== Caenorhabditis elegans WBGene00007235 (Aha1_N domain-containing protein) ==

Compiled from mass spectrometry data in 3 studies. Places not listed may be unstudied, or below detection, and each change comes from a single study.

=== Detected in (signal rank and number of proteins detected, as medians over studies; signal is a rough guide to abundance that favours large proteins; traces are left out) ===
- gravid adult — no. 800 of 3400 (1 study)

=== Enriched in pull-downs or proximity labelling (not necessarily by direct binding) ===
- mitoUFD pull-down vs mitoGFP control pull-down [GFP-Trap pull-downs from mitochondrial fractions of Caenorhabditis elegans day 1 adults]: quantified only in mitoUFD bait (n=4)
- TEBP-1::3xFLAG IP vs untagged N2 IP [anti-FLAG immunoprecipitates from extracts of young adult Caenorhabditis elegans]: 2.4× (n=4, technical repeats)